MPP7, MAGUK p55 subfamily member 7, Homo sapiens [Q5T2T1]

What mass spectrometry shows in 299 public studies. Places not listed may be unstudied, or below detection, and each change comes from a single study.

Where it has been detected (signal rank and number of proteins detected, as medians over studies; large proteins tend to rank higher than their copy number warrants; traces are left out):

- Caco-2 cells  rank 810 of 5100 (2 studies, 700 to 920)
- intermediate monocytes  rank 930 of 4100 (1 study)
- MCF7 and T47D cells  rank 1300 of 7400 (1 study)
- urothelial cells (Homo sapiens with BK polyomavirus)  rank 1300 of 7500 (1 study)
- urothelial cells  rank 1400 of 7500 (1 study)
- colon cancer cells  rank 1200 of 6100 (1 study)
- T47D cells  rank 1100 of 4800 (7 studies, 870 to 1900)
- organotypic epidermis  rank 1400 of 6700 (1 study)
- placental villi (Homo sapiens with Zika virus)  rank 990 of 3200 (1 study)
- placental villi  rank 1000 of 3200 (1 study)
- PEO1 cells  rank 1500 of 6300 (1 study)
- KYSE-270 cells  rank 1700 of 8300 (1 study)
- skin organoid epidermis  rank 1600 of 7100 (1 study)
- Calu-3 cells  rank 1600 of 7400 (1 study)
- Caco-2 cells (Homo sapiens with Severe acute respiratory syndrome coronavirus 2)  rank 1600 of 6100 (2 studies, 760 to 2400)
- N/TERT-1 keratinocytes  rank 1700 of 6900 (1 study)
- LS180 cells  rank 2200 of 11000 (1 study)
- D283 Med cells  rank 2100 of 9600 (1 study)
- ACH-3P cells  rank 1100 of 2600 (1 study)
- HaCaT cells  rank 1800 of 7100 (4 studies, 1500 to 3600)
- NALM-6 cells  rank 2000 of 8100 (1 study)
- Ishikawa cells  rank 1900 of 6800 (1 study)
- HCC1937 cells  rank 1400 of 4100 (1 study)
- MDA-MB-468 cells  rank 2100 of 8200 (2 studies, 2100 to 2200)
- TT cells  rank 2200 of 8100 (1 study)
- kidney tubulointerstitium  rank 2000 of 6800 (1 study)
- prostate cancer organoids  rank 2200 of 7100 (1 study)
- HCT116 cells  rank 2000 of 5700 (28 studies, middle half 1700 to 2700)
- trophoblast stem cells  rank 1900 of 5200 (2 studies, 960 to 2900)
- prefrontal cortex  rank 2500 of 8500 (1 study)
- DLD-1 cells  rank 2400 of 7800 (4 studies, 1600 to 5300)
- HaCaT cells (Homo sapiens with Human alphaherpesvirus 1)  rank 2100 of 5800 (1 study)
- bronchial epithelial cells  rank 1900 of 4600 (2 studies, 1300 to 2500)
- esophagus  rank 1300 of 2100 (5 studies, 1100 to 2000)
- MCF-7 cells  rank 2300 of 6400 (18 studies, middle half 2000 to 3200)
- blood neutrophils  rank 2000 of 4500 (2 studies, 1600 to 2300)
- kidney cortex  rank 2300 of 6200 (1 study)
- COR-L24 cells  rank 2700 of 8500 (1 study)
- esophageal epithelium  rank 1500 of 2500 (1 study)
- BeWo b30 cells  rank 1900 of 4000 (1 study)
- induced hepatocytes  rank 2300 of 5900 (1 study)
- MDA-MB-415 cells  rank 1900 of 4000 (1 study)
- iPSC-derived macrophages  rank 2200 of 5300 (1 study)
- QBI-293 cells  rank 2600 of 7000 (1 study)
- KM12 cells  rank 2400 of 5500 (2 studies, 2100 to 2700)
- cerebellum  rank 2000 of 3800 (3 studies, 1800 to 2200)
- H441 cells  rank 2800 of 7600 (3 studies, 1400 to 3800)
- Flp-In T-REx 293 cells  rank 3000 of 8300 (1 study)
- epidermis of skin equivalent  rank 2000 of 3700 (1 study)
- bronchial epithelial cells (Homo sapiens with Severe acute respiratory syndrome-related coronavirus)  rank 2500 of 5400 (1 study)
- NCI-H1568 cells  rank 2900 of 7200 (1 study)
- platelets  rank 2100 of 3800 (2 studies, 1900 to 2200)
- BT-20 cells  rank 2600 of 6000 (2 studies, 2600 to 2700)
- pancreatic cancer cells  rank 2700 of 6300 (1 study)
- subcutaneous adipose tissue  rank 2200 of 3900 (1 study)
- NCI-H660 cells  rank 3400 of 9500 (1 study)
- BxPC-3 cells  rank 2000 of 3400 (2 studies)
- A375 cells  rank 3100 of 7900 (2 studies, 3000 to 3200)
- PC-3 cells  rank 2700 of 5900 (2 studies, 610 to 4800)
- blood  rank 2100 of 3400 (1 study)
- 1321N1 cells  rank 3800 of 11000 (1 study)
- HCT-15 cells  rank 2800 of 5900 (2 studies, 1800 to 3800)
- bronchial epithelial cells (Homo sapiens with Severe acute respiratory syndrome coronavirus 2)  rank 2700 of 5400 (1 study)
- kidney  rank 2700 of 5400 (2 studies, 2400 to 3000)
- BT-549 cells  rank 3100 of 7000 (1 study)
- SW480 cells  rank 3100 of 7200 (6 studies, 2600 to 4900)
- nasal epithelium ALI culture  rank 2400 of 4300 (1 study)
- MDA-MB-231-LM2 cells  rank 2800 of 5600 (1 study)
- nasal epithelium ALI culture (Homo sapiens with Severe acute respiratory syndrome coronavirus 2)  rank 2500 of 4300 (1 study)
- ovarian clear cell carcinoma cells  rank 3000 of 6100 (1 study)
- GP2d cells  rank 3000 of 6200 (1 study)
- LS1034 cells  rank 3500 of 7900 (1 study)
- colorectal cancer organoids  rank 3100 of 6300 (2 studies, 1800 to 4400)
- HEK293A cells  rank 2600 of 4400 (1 study)
- adrenal gland  rank 3100 of 6300 (1 study)
- MDA-MB-231 cells  rank 3300 of 7000 (3 studies, 3100 to 6500)
- OVCAR-3 cells  rank 3700 of 8700 (2 studies, 1100 to 6300)
- HT-29 cells  rank 3700 of 8600 (2 studies, 2300 to 5100)
- SK-BR-3 cells  rank 3000 of 5700 (2 studies, 2200 to 3900)
- HepG2 cells  rank 3500 of 7700 (13 studies, middle half 2300 to 4100)
- stratum corneum  rank 2400 of 3500 (1 study)
- gastric cancer cell lines  rank 3500 of 7500 (1 study)
- U2OS cells  rank 3300 of 6600 (9 studies, middle half 3100 to 4100)
- anterior lens capsule  rank 3000 of 5500 (1 study)
- HEK293T cells  rank 3500 of 7300 (16 studies, middle half 3400 to 4600)
- HEK293 Flp-In cells  rank 3800 of 8400 (1 study)
- 293T cells  rank 3600 of 7600 (1 study)
- HPAF-II cells  rank 3000 of 4900 (1 study)
- skin  rank 2600 of 3700 (5 studies, 1100 to 2900)
- 293T cells (Homo sapiens with Severe acute respiratory syndrome coronavirus 2)  rank 3700 of 7600 (1 study)
- naive T cells  rank 3100 of 5400 (1 study)
- BT-474 cells  rank 3300 of 5800 (4 studies, 2300 to 3900)
- HEK293 cells  rank 3700 of 7500 (17 studies, middle half 3100 to 4700)
- OE33 cells  rank 2900 of 4600 (2 studies, 2500 to 3300)
- MCF10A cells  rank 3400 of 6300 (3 studies, 2900 to 5900)
- perirhinal cortex  rank 3000 of 4900 (1 study)
- hippocampus  rank 2800 of 4100 (1 study)
- memory T cells  rank 3300 of 5500 (1 study)
- HEK293T cells (Homo sapiens with Severe acute respiratory syndrome coronavirus 2)  rank 3200 of 5200 (1 study)
- 2-cell embryo  rank 3500 of 6100 (1 study)
- colon mucosa  rank 2900 of 4200 (1 study)
- iPSC-derived neurons  rank 4100 of 8200 (2 studies, 2400 to 5800)
- 22Rv1 cells  rank 3900 of 7300 (1 study)
- peripheral blood mononuclear cells  rank 3600 of 6300 (3 studies, 3500 to 3600)
- VCaP cells  rank 3800 of 7100 (1 study)
- retinal pigment epithelium  rank 3800 of 7100 (1 study)
- LNCaP cells  rank 4000 of 7600 (2 studies, 3900 to 4000)
- patient-derived tumoroids  rank 3700 of 6600 (1 study)
- lung  rank 4500 of 9800 (2 studies, 4200 to 4900)
- HPNE cells  rank 3300 of 4900 (1 study)
- pancreas  rank 3700 of 6200 (1 study)
- left atrium  rank 3400 of 5300 (1 study)
- Capan-2 cells  rank 3300 of 4900 (1 study)
- SUM159PT cells  rank 3600 of 5600 (1 study)
- Ramos cells  rank 3900 of 6800 (1 study)
- placenta barrier model  rank 4000 of 7000 (1 study)
- mammary xenograft tumor (Homo sapiens with Mus musculus)  rank 4300 of 8100 (1 study)
- MIA PaCa-2 cells  rank 3400 of 4900 (1 study)
- right atrium  rank 3500 of 5200 (2 studies)
- ovarian tumor  rank 4100 of 7300 (3 studies, 3500 to 4300)
- germinal vesicle oocytes  rank 3800 of 6000 (1 study)
- T-REx-293 cells  rank 4700 of 8900 (1 study)
- OV231 cells  rank 4200 of 7200 (1 study)
- CA1 region of hippocampus  rank 3600 of 5300 (1 study)
- SW620 cells  rank 4200 of 7300 (2 studies, 4100 to 4400)
- left ventricle  rank 3900 of 6100 (2 studies, 3300 to 4400)
- thoracic aorta  rank 4100 of 6800 (1 study)
- embryoid bodies  rank 4900 of 9500 (1 study)
- synovial membrane  rank 4200 of 7000 (1 study)
- colon goblet cells  rank 4100 of 6800 (1 study)
- Flp-In 293 cells  rank 4400 of 7700 (1 study)
- temporal cortex  rank 3700 of 5300 (1 study)
- iPSC-derived cardiomyocytes  rank 5300 of 11000 (1 study)
- myocardium  rank 4000 of 6000 (1 study)
- transplanted colon organoids  rank 4300 of 6700 (1 study)
- MFM223 and MDA-MB-231 cells  rank 4400 of 6900 (1 study)
- articular chondrocytes  rank 4500 of 7200 (1 study)
- induced neurons  rank 4400 of 6700 (2 studies, 3500 to 5200)
- OVCAR-8 cells  rank 4100 of 6000 (1 study)
- induced pluripotent stem cells  rank 4800 of 8000 (6 studies, 2200 to 5000)
- CD34+ hematopoietic stem/progenitor cells  rank 4500 of 7000 (1 study)
- U-937 cells  rank 4300 of 6400 (3 studies, 3800 to 4700)
- intestinal organoid monolayers (Homo sapiens with microbial community)  rank 4300 of 6300 (1 study)
- Huh7 cells  rank 4700 of 7600 (3 studies, 3800 to 5900)
- KM12SM cells  rank 4400 of 6700 (1 study)
- U1 cells (Homo sapiens with Human immunodeficiency virus 1)  rank 4400 of 6400 (1 study)
- Huh7 cells (Homo sapiens with Severe acute respiratory syndrome coronavirus 2)  rank 4700 of 7600 (1 study)
- K562 cells  rank 4900 of 8100 (1 study)
- mobilized peripheral blood CD34+ cells  rank 5000 of 8300 (1 study)
- KM12C cells  rank 4500 of 6800 (1 study)
- iPSC-derived cardiac cells  rank 4600 of 6800 (1 study)
- HAP1 cells  rank 5200 of 8300 (2 studies, 4100 to 6200)
- colon organoids  rank 4900 of 7500 (1 study)
- OECM-1 cells  rank 4700 of 6700 (1 study)
- colorectal tumor  rank 5700 of 10000 (1 study)
- embryonic stem cells  rank 5100 of 8000 (2 studies, 4700 to 5500)
- SNU-C5 cells  rank 5100 of 8000 (1 study)
- CD4+ T cells  rank 5000 of 7700 (1 study)
- SW1463 cells  rank 5400 of 8600 (1 study)
- T-ALL cells  rank 5000 of 7500 (1 study)
- SNU-C5 cells (Homo sapiens with Escherichia coli)  rank 5600 of 9100 (1 study)
- SK-MEL-28 cells  rank 6700 of 11000 (1 study)
- foreskin fibroblasts  rank 6200 of 9000 (1 study)

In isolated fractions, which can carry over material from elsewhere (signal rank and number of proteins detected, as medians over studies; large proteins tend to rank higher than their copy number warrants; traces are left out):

- HCT116 cells, membranes  rank 180 of 3800 (1 study)
- LAPC-4 cells, extracellular vesicles  rank 1700 of 5600 (1 study)
- HEK293 cells, mitochondria  rank 1900 of 6900 (3 studies, 730 to 2000)

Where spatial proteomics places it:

- plasma membrane  U2OS cells, liver, HEK293 cells, SGBS adipocytes, iNeurons
- mitochondrion (UniProt gives membrane and lateral cell membrane)  NCI-H1975 cells, NCI-H727 cells
- mitochondrial matrix (UniProt gives membrane and lateral cell membrane)  HCC827 cells, NCI-H322 cells

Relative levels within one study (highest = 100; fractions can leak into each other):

- breast cancer cell lines 100, endometrium cancer cell lines 89, prostate cancer cell lines 88, esophagus cancer cell lines 81, down to autonomic ganglia cancer cell lines 13
- PC-3 cells 100, ABC-1 cells 15
- HCC70 cells 100, MCF7 cells 83, SK-BR-3 cells 80, LCC2 cells 75, down to BT-549 cells 35
- T47D cells 100, MCF7 cells 43, HCC1419 cells 36, HCC1143 cells 28, down to CAL-51 cells 19
- SUM185PE cells 100, MDA-MB-468 cells 71, HCC1937 cells 71, HCC2157 cells 66, down to MDA-MB-453 cells 29
- embryoid bodies 100, embryonic stem cells 64, foreskin fibroblasts 52
- 697 cells 100, COG-LL-402h cells 100, Kasumi-2 cells 99, COG-LL-319h cells 79, down to DND-41 cells 9
- KYSE-270 cells 100, COR-L24 cells 56, TT cells 52, SU.86.86 cells 1
- CAL-33 cells 100, HEK293T cells 30, SK-N-AS cells 11, Jurkat cells 5
- HCT116 cells 100, U2OS cells 37, HEK293T cells 26, RPE1 cells 4
- MCF7 cells 100, A431 cells 14, LPS141 cells 13, NCI-H1975 cells 11, down to NCI-H2030 cells 5
- fractions of neural stem cells: nucleus 100, whole 49, cytosol 36

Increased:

- gefitinib (48 h) vs untreated, both with control siRNA, in human A431 epidermoid carcinoma cells: 1.3-fold (n=3)
- differentiated cells vs stem cells, in differentiated epithelial cells of human colon organoids grown in vitro vs stem cells of human colon organoids grown in vitro: 1.5-fold (n=3)
- embryoid body differentiation vs undifferentiated stem cells, in embryoid bodies differentiated from human HS980 embryonic stem cells vs human HS980 embryonic stem cells: 1.5-fold (n=3)
- eosinophilic esophagitis vs healthy control, in esophageal epithelial biopsies from adults: 1.7-fold (n=10)
- BRG1 knockout after 8 months vs early time point, in human HCT116 colorectal cancer cells: 1.4-fold (n=2)
- MRPS27 knockout vs wild type, in human HEK293 cells: 2.4-fold (n=4)
- TSPAN2 overexpression vs CD63 overexpression, in extracellular vesicles from human HEK-293T cells: 2.2-fold (n=3)
- cPDS vs untreated, in human HEK293T cells: 1.7-fold (n=5)
- 14 days on 2D polystyrene vs day 0, in CD34-positive hematopoietic stem cells from mobilized peripheral blood of healthy donors, expanded in vitro: 1.8-fold (n=4)
- 10 mM FAC with copper vs 10 mM FAC alone, in human Huh7 hepatoma cells: 1.6-fold (n=4)
- day 1 vs day 0 of neuronal differentiation, in H9 human embryonic stem cells differentiating into induced neurons by NGN2 induction: 3.6-fold (n=2)
- day 2 vs day 0 of neuronal differentiation, in H9 human embryonic stem cells differentiating into induced neurons by NGN2 induction: 5.2-fold (n=2)
- day 4 vs day 0 of neuronal differentiation, in H9 human embryonic stem cells differentiating into induced neurons by NGN2 induction: 4.1-fold (n=2)
- day 6 vs day 0 of neuronal differentiation, in H9 human embryonic stem cells differentiating into induced neurons by NGN2 induction: 2.6-fold (n=2)
- day 7 of neuronal induction vs undifferentiated iPSCs, in human iPSC-derived cells carrying doxycycline-inducible NGN2, cultured feeder-free: 1.8-fold (n=3)
- day 60 vs day 5 of maturation, wild type, in human iPSC-derived cardiomyocytes: 5-fold (n=3)
- day 17 of differentiation vs day 0, in human induced pluripotent stem cells differentiated into keratinocytes in culture: 2.7-fold (n=5)
- day 3 of neuronal differentiation vs undifferentiated iPSCs, in human KOLF2.1J iPSCs differentiated into neurons in culture: 3.8-fold (n=5)
- day 7 of neuronal differentiation vs undifferentiated iPSCs, in human KOLF2.1J iPSCs differentiated into neurons in culture: 1.5-fold (n=5)
- day 1 vs day 0 of doxycycline-induced NGN3 differentiation, in human NGN3-inducible iPSC-derived neurons (NGN3m line) differentiated in culture: 2.5-fold (n=3)
- day 3 vs day 0 of doxycycline-induced NGN3 differentiation, in human NGN3-inducible iPSC-derived neurons (NGN3m line) differentiated in culture: 2.8-fold (n=3)
- day 5 vs day 0 of doxycycline-induced NGN3 differentiation, in human NGN3-inducible iPSC-derived neurons (NGN3m line) differentiated in culture: 2.2-fold (n=3)
- differentiation day 1 (24 h) vs proliferating myoblasts (day -1), in immortalized human KM155C25 skeletal muscle satellite cells: 1.6-fold (n=3)
- differentiation day 2 (48 h) vs proliferating myoblasts (day -1), in immortalized human KM155C25 skeletal muscle satellite cells: 1.6-fold (n=3)
- differentiation day 3 (72 h) vs proliferating myoblasts (day -1), in immortalized human KM155C25 skeletal muscle satellite cells: 1.5-fold (n=3)
- differentiation day 4 (96 h) vs proliferating myoblasts (day -1), in immortalized human KM155C25 skeletal muscle satellite cells: 1.4-fold (n=3)
- long-term estrogen deprivation vs parental regular medium, in human MCF7 breast cancer cells: 1.9-fold (n=3)
- long-term zinc treatment vs untreated, in human PC-3 prostate cancer cells: quantified only in PC-3 zinc (n=3)
- SW620 vs SW480 cells, in human SW620 colorectal adenocarcinoma cells vs human SW480 colorectal adenocarcinoma cells: 1.4-fold (n=3)
- reconditioning with whole blood vs decellularized, in tissue-engineered human veins: 1.4-fold (n=15)

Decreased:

- 22Rv1 prostate cancer cells vs benign RWPE-1 cells, both in MEM, in human 22Rv1 prostate cancer cells vs human RWPE-1 benign prostate epithelial cells: 2-fold (n=3)
- osteogenic induction for 14 days vs growth medium (day 0), mock control cells, in human ASC/TERT1 adipose-derived mesenchymal stem cells carrying an empty vector: 3.4-fold (n=3)
- osteogenic induction for 14 days vs growth medium (day 0), control shRNA cells, in human ASC/TERT1 adipose-derived mesenchymal stem cells carrying a control shRNA vector: 2.9-fold (n=3)
- triple-negative breast tumor vs matched adjacent non-tumor tissue, in surgically resected breast tissue from patients with triple-negative breast cancer: 1.6-fold (n=9)
- alpha variant SARS-CoV-2 (7 days) vs not infected, in human Calu-3 lung adenocarcinoma cells: 1.4-fold (n=3)
- cortical organoids (IDMA medium) vs undifferentiated iPSCs, in 10-week cortical organoids differentiated from human induced pluripotent stem cells vs human induced pluripotent stem cells (UCLiOO017-A-1 line): quantified only in iPSC (n=3)
- embryoid bodies vs iPSCs, in embryoid bodies differentiated from human hi12 iPSCs vs human hi12 induced pluripotent stem cells: 1.6-fold (n=3)
- Barrett's esophagus vs normal esophagus, in esophageal biopsies from humans: 3.4-fold (n=5)
- auranofin vs untreated control, in human HCT116 colorectal carcinoma cells: 1.7-fold (n=3)
- PHD2 and GSTP1 double knockout vs control, in human HT29 colorectal cancer cells: 1.6-fold (n=3)
- day 10 vs day 0 of neuronal differentiation, in H9 human embryonic stem cells differentiating into induced neurons by NGN2 induction: 1.3-fold (n=2)
- aneurysm tissue without thrombus vs control aorta, in infrarenal abdominal aorta tissue from human adults: 2.7-fold (n=5)
- iPSC-derived endothelial cells (day 21) vs undifferentiated iPSCs, in human iPSC-derived endothelial cells vs human induced pluripotent stem cells: quantified only in iPSC (n=3)
- day 4 of differentiation vs day 0 iPSCs, in human Ff-I01 iPSCs differentiated into hepatocyte-like cells in 2D culture: 2.1-fold (n=2)
- day 21 of differentiation vs day 0 iPSCs, in human Ff-I01 iPSCs differentiated into hepatocyte-like cells in 2D culture: 2.1-fold (n=3)
- erdafitinib-resistant vs parental, in human JMSU1 bladder cancer cells: 2.1-fold (n=3)
- LNCaP prostate cancer cells vs benign RWPE-1 cells, both in MEM, in human LNCaP prostate cancer cells vs human RWPE-1 benign prostate epithelial cells: 1.7-fold (n=3)
- large cell neuroendocrine carcinoma vs adenocarcinoma, in early-stage non-small cell lung cancer tumours: 1.6-fold (n=10)
- PC3 prostate cancer cells vs benign RWPE-1 cells, both in MEM, in human PC3 prostate cancer cells vs human RWPE-1 benign prostate epithelial cells: 1.6-fold (n=3)
- 48 h after enzymatic dissociation vs undissociated monolayer, in human induced pluripotent stem cell-derived retinal pigment epithelium monolayers: 1.3-fold (n=3)
- 10 µM TBBPA vs DMSO (8 days), in in vitro differentiated human SGBS adipocytes: 2.2-fold (n=4)
- 10 µM TCBPA vs DMSO (8 days), in in vitro differentiated human SGBS adipocytes: 1.6-fold (n=4)
- CPSF6 knockdown vs non-silencing control, both at 37 °C, in human U-2 OS osteosarcoma cells: 1.8-fold (n=4)

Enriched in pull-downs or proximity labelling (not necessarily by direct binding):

- wild-type KRAS PhastID pull-down vs no-bait control, in PhastID proximity-labeling streptavidin pull-downs from human A549 cells: 39-fold (n=3)
- KRAS G12C PhastID pull-down vs no-bait control, in PhastID proximity-labeling streptavidin pull-downs from human A549 cells: 28-fold (n=3)
- KRAS G12D PhastID pull-down vs no-bait control, in PhastID proximity-labeling streptavidin pull-downs from human A549 cells: 21-fold (n=3)
- KRAS G12V PhastID pull-down vs no-bait control, in PhastID proximity-labeling streptavidin pull-downs from human A549 cells: 9.9-fold (n=3)
- biotin vs no biotin in MyrPalm-BirA* cells, in streptavidin pull-downs from human cells expressing MyrPalm-BirA*: quantified only in MyrPalm plus biotin (n=4)
- MyrPalm-BirA* with biotin vs non-targeted BirA*, in streptavidin pull-downs from human cells expressing MyrPalm-BirA* vs streptavidin pull-downs from human cells expressing BirA*: quantified only in MyrPalm plus biotin (n=3)
- biotin vs no biotin in MyrPalm-BirA* cells, in streptavidin pull-downs from sucrose-gradient fractions of human cells expressing MyrPalm-BirA*: quantified only in MyrPalm plus biotin (n=3)
- MyrPalm-BirA* with biotin vs non-targeted BirA*, in streptavidin pull-downs from sucrose-gradient fractions of human cells expressing MyrPalm-BirA* vs streptavidin pull-downs from sucrose-gradient fractions of human cells expressing BirA*: quantified only in MyrPalm plus biotin (n=2)
- Kir2.1 wild-type BioID vs transmembrane control BioID, in BirA*-FLAG bait BioID streptavidin pull-downs from human Flp-In T-REx 293 cells: quantified only in Kir2.1 WT (n=3)
- Kir2.1 Δ314-315 mutant BioID vs transmembrane control BioID, in BirA*-FLAG bait BioID streptavidin pull-downs from human Flp-In T-REx 293 cells: quantified only in Kir2.1 mutant (n=3)
- MafB-transfected anti-MafB pull-down vs control pull-down, in anti-MafB immunoprecipitates from human HEK-293 cells: quantified only in MafB (n=3)
- EPHB6-BirA*-FLAG pull-down vs YFP-BirA*-FLAG control, in streptavidin pull-downs from human Flp-In T-REx HEK293 cells expressing BirA* fusion proteins, treated with tetracycline and biotin: 29-fold (n=3)
- LYN-miniTurbo pull-down vs GFP-miniTurbo, both DMSO, in streptavidin pull-downs of miniTurbo proximity labelling in human Flp-In T-REx 293 cells: 6.9-fold (n=3)
- EPHA2-BirA*-FLAG BioID vs YFP-BirA*-FLAG control, in streptavidin pull-downs from human HEK293 T-REx cells expressing BirA*-FLAG fusions, induced with tetracycline and treated with biotin: 25-fold (n=3)

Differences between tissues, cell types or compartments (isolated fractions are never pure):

- membrane/organelle fraction vs cytosol, resting cells, in Homo sapiens CD4+ T cells: 2.8-fold higher (n=3)
- heavy EVs vs small EVs, in conditioned medium of human DiFi colorectal cancer cells grown in a 3D hollow-fiber bioreactor: quantified only in Small EVs (n=4)
- non-vesicular fraction vs small EVs, in conditioned medium of human DiFi colorectal cancer cells grown in a 3D hollow-fiber bioreactor: quantified only in Small EVs (n=4)
- HCT116 vs HCT15 cells, both with BSA vehicle, in Homo sapiens: 1.6-fold higher (n=6)
- HepG2 cells vs PH5CH hepatocytes, in Homo sapiens: 29-fold higher (n=3)
- 100,000 g pellet vs 10,000 g pellet, in extracellular vesicles from conditioned medium of human Jurkat cells: 2.9-fold higher (n=3)
- nucleus vs whole cell input, in human neural stem cells: 1.9-fold higher (n=4)
- nucleus vs cytosol, in human neural stem cells: 2.4-fold higher (n=4)
- ductal organoids vs exocrine tissue, in Homo sapiens: 7.3-fold lower (n=2)
- small extracellular vesicles vs cell lysate, in human SW480 colorectal cancer cells: quantified only in SW480 sEV (n=3)
- large extracellular vesicles vs cell lysate, in human SW480 colorectal cancer cells: quantified only in SW480 lEV (n=3)
- small extracellular vesicles vs cell lysate, in human SW620 colorectal cancer cells: quantified only in SW620 sEV (n=3)
- large extracellular vesicles vs cell lysate, in human SW620 colorectal cancer cells: quantified only in SW620 lEV (n=3)
- small membrane-bound remnants vs cell lysate, in human SW620 colorectal cancer cells: quantified only in SW620 sMB-R (n=3)

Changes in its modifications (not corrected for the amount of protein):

- S290 phosphorylation (Q5T2T1): cisplatin for 24 h vs untreated, V5-CT45 cells, in human OVCAR5 ovarian cancer cells: 2.1-fold lower (n=4)
- S313 phosphorylation (Q5T2T1): 10% serum (10 min) vs untreated, in human BT-474 cells: 9.6-fold lower (n=4)
- S313 phosphorylation (Q5T2T1): 10% serum (10 min) vs untreated, in human ML-1 cells: 2.5-fold lower (n=4)
- S409 phosphorylation (Q5T2T1): long-term estrogen-deprived (LTED) vs parental, both serum-starved and unstimulated, in human MCF7 breast cancer cells: 4.3-fold higher (n=3)
- S409 phosphorylation (Q5T2T1): cisplatin for 24 h vs untreated, V5-CT45 cells, in human OVCAR5 ovarian cancer cells: 3-fold lower (n=4)
- Y417 phosphorylation (Q5T2T1): 10% serum (10 min) vs untreated, in human HaCaT cells: 5.9-fold lower (n=4)
- Y417 phosphorylation (Q5T2T1): pancreatic tumor vs non-tumor tissue, in human pancreatic tissue: 4.6-fold lower (n=15)
- Y417 phosphotyrosine (Q5T2T1): ETC-159 (56 h) vs vehicle, in orthotopic xenograft tumours of human HPAF-II pancreatic cancer cells in NSG mice: 1.8-fold higher (n=5)